LOC100284707 – Elongation factor 1-alpha in Zea mays

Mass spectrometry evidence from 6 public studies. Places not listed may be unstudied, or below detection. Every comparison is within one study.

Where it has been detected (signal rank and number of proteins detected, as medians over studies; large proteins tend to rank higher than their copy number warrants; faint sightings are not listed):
embryo | rank 52 of 1700 (1 study)
callus | rank 95 of 1400 (1 study)
root (Zea mays with Herbaspirillum seropedicae) | rank 290 of 1000 (1 study)
root | rank 360 of 1600 (2 studies, 200 to 510)
leaf | rank 510 of 1500 (2 studies, 190 to 840)

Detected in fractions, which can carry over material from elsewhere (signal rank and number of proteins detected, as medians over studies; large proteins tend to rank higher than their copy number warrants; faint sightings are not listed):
leaf, depleted of abundant proteins | rank 430 of 2100 (1 study)

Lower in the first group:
leaves of drought-sensitive popcorn inbred line L61 (Zea mays var. everta); water stress vs well-watered: 2.4x (n=3)